# Gallus gallus GART, Trifunctional purine biosynthetic protein adenosine-3 [P21872]

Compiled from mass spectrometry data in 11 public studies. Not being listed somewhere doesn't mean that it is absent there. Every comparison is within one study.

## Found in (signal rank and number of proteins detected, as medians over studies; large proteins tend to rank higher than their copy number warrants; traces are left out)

liver  no. 120 of 3300 (2 studies, 14 to 220)
midbrain  no. 340 of 5800 (1 study)
skeletal muscle  no. 240 of 1000 (1 study)
bursa of Fabricius (Gallus gallus with Reticuloendotheliosis virus)  no. 580 of 5600 (1 study)
DT40 cells  no. 650 of 5100 (2 studies, 610 to 690)
chondrogenic micromass culture  no. 710 of 5900 (1 study)
DF-1 cells (Gallus gallus with Infectious bursal disease virus)  no. 690 of 2900 (1 study)
DF-1 cells  no. 760 of 2800 (1 study)
upper beak epithelium  no. 640 of 1500 (1 study)
brain  no. 1400 of 6300 (1 study)
egg tooth  no. 750 of 1400 (1 study)

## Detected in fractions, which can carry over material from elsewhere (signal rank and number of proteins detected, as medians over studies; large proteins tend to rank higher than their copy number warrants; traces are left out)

DT40 cells, chromatin  no. 1200 of 4200 (1 study)

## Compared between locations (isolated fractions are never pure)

Gallus gallus embryo cells | migrasomes (trypsin) vs cell body | 1.4x lower (n=2)